# Combined drought and high irradiance and the leaf proteome of Carrizo citrange (Citrus sinensis × Poncirus trifoliata)

Carrizo citrange plants received high light (1000 µmol photons m⁻² s⁻¹ for eight hours a day over five days), and on the last day their roots were moved into dry perlite for 24 hours to impose water deficit. Leaves were compared with those of unstressed plants. Drought typically triggers abscisic acid signalling and accumulation of protective proteins such as late embryogenesis abundant (LEA) proteins.

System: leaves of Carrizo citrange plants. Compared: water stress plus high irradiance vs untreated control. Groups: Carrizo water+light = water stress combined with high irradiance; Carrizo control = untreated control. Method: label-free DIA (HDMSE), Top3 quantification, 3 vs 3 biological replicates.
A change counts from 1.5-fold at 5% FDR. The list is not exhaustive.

Of 1361 proteins compared, 34 were higher and 26 lower in “Carrizo water+light” than in “Carrizo control”.

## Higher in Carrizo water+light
- XP_006490267.1 embryo-specific protein ATS3B-like [23×, 3/3 agree]
- XP_006475174.1 Late embryogenesis abundant protein lea14-a [4.6×, 3/3 agree]
- XP_006474456.1 17.3 kda class ii heat shock protein-like [4.3×, 3/3 agree]
- XP_006476150.1 Burp domain protein rd22 [4.2×, 3/3 agree]
- XP_006469367.1 ribonuclease 2 [3.5×, 3/3 agree]
- XP_006492672.1 Peroxidase 15 [3.4×, 3/3 agree]
- XP_006466659.1 Salicylic acid-binding protein 2-like [3.1×, 3/3 agree]
- XP_006483311.1 Cytochrome b-c1 complex subunit 7-2 [2.9×, 3/3 agree]
- NP_001275834.1 Chitinase chi1 precursor [2.7×, 3/3 agree]
- XP_006479153.1 Protein src1-like [2.6×, 3/3 agree]

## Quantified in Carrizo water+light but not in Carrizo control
- XP_006488268.1 histone H2B.3 [3/3 replicates]
- XP_015385008.1 LOW QUALITY PROTEIN, ATP-dependent 6-phosphofructokinase 6 [3/3 replicates]
- XP_006471940.1 histone H2AX [3/3 replicates]
- XP_024956501.1 LOW QUALITY PROTEIN, aspartyl protease family protein At5g10770 [3/3 replicates]
- XP_024953268.1 eukaryotic initiation factor 4A-2 isoform X1 [3/3 replicates]
- XP_006466259.1 40S ribosomal protein S6 [3/3 replicates]
- XP_006494935.1 alcohol dehydrogenase-like 7 [3/3 replicates]
- XP_024955499.1 ubiquitin-conjugating enzyme E2 28 isoform X3 [3/3 replicates]
- XP_006474169.1 mitochondrial outer membrane protein porin 4 [3/3 replicates]
- XP_006480920.1 class I heat shock protein-like [3/3 replicates]
- XP_006485775.1 serine/threonine-protein phosphatase 2A 65 kDa regulatory subunit A beta isoform-like [3/3 replicates]
- XP_006481819.1 60S acidic ribosomal protein P2-4 [3/3 replicates]
- XP_015389343.2 LOW QUALITY PROTEIN, 40S ribosomal protein S2-4 [3/3 replicates]
- XP_006473246.1 patellin-3 [3/3 replicates]
- XP_006488530.1 probable pyridoxal 5'-phosphate synthase subunit PDX1 [3/3 replicates]
- XP_024952656.1 17.4 kDa class III heat shock protein [3/3 replicates]
- XP_024953920.1 anthranilate N-methyltransferase-like [3/3 replicates]
- XP_006485522.1 uncharacterized protein LOC102619134 [3/3 replicates]
- XP_006470343.1 2-methylene-furan-3-one reductase-like [3/3 replicates]
- XP_006492091.1 pyrophosphate-energized vacuolar membrane proton pump [3/3 replicates]
- XP_006467758.1 auxin-repressed 12.5 kDa protein isoform X2 [3/3 replicates]
- XP_024958020.1 epidermis-specific secreted glycoprotein EP1-like [3/3 replicates]
- XP_006487497.1 probable aldo-keto reductase 2 [3/3 replicates]
- XP_015387776.1 superoxide dismutase Fe, chloroplastic-like isoform X4 [3/3 replicates]

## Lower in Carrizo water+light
- XP_006474428.1 eukaryotic initiation factor 4A-11 isoform X2 [8.5×, 3/3 agree]
- XP_006480754.1 Histone h2b.4 [7.8×, 3/3 agree]
- XP_006491364.1 granule-bound starch synthase 1, chloroplastic/amyloplastic [7.2×, 3/3 agree]
- XP_006467989.1 Thiamine thiazole synthase 2, chloroplastic [3.7×, 3/3 agree]

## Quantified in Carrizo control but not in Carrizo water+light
- XP_006473789.1 catalase-like isoform X1 [3/3 replicates]
- XP_024958000.1 60S ribosomal protein L30 [3/3 replicates]
- XP_006467485.1 60S ribosomal protein L18a isoform X1 [3/3 replicates]
- XP_006474427.1 eukaryotic initiation factor 4A-15-like [3/3 replicates]
- XP_024948062.1 cyanate hydratase-like isoform X2 [3/3 replicates]
- XP_006472918.1 alcohol dehydrogenase [3/3 replicates]
- XP_006493724.1 isocitrate dehydrogenase NADP [3/3 replicates]
- XP_024952206.1 tetraketide alpha-pyrone reductase 1-like isoform X3 [3/3 replicates]
- XP_006464413.1 ras-related protein RABD2a [3/3 replicates]
- XP_006466826.1 gamma carbonic anhydrase 1, mitochondrial [3/3 replicates]
- XP_006477036.1 ras-related protein RABA3-like [3/3 replicates]
- XP_006492787.1 uncharacterized protein LOC102628405 isoform X1 [3/3 replicates]
- XP_006467061.1 isocitrate dehydrogenase NAD regulatory subunit 1, mitochondrial [3/3 replicates]
- XP_006494274.1 linoleate 13S-lipoxygenase 2-1, chloroplastic [3/3 replicates]
- XP_006484187.1 14-3-3-like protein GF14 iota isoform X3 [3/3 replicates]
- XP_006468946.1 probable xyloglucan endotransglucosylase/hydrolase protein 5 [3/3 replicates]
- XP_006488483.1 uncharacterized protein LOC102611033 [3/3 replicates]
- XP_006481856.1 40S ribosomal protein S5-like [3/3 replicates]
- XP_006493443.1 ribulose bisphosphate carboxylase/oxygenase activase, chloroplastic isoform X1 [3/3 replicates]
- XP_006487422.1 peptidyl-prolyl cis-trans isomerase 1 [3/3 replicates]
- XP_024956803.1 peptidyl-prolyl cis-trans isomerase CYP19-4-like isoform X5 [3/3 replicates]
- XP_006488270.1 17.4 kDa class I heat shock protein-like [3/3 replicates]

Dehydration-associated proteins lead the increases: an embryo-specific ATS3B-like protein, LEA14 and the BURP-domain protein RD22, which is abscisic acid-responsive. Granule-bound starch synthase 1 is among the decreases. Relatively few proteins change compared with heat-containing treatments.